**TGGT1_223680, ubiquitin family protein, Toxoplasma gondii**

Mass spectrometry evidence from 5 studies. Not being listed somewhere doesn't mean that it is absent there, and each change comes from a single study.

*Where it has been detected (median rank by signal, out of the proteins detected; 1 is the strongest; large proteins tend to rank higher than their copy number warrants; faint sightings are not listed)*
* tachyzoites: rank 540 of 4400 (3 studies, 520 to 1100)
* cultured cells: rank 600 of 2600 (1 study)

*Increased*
* Toxoplasma gondii infection vs uninfected — cultured human cells — quantified only in infected (n=6)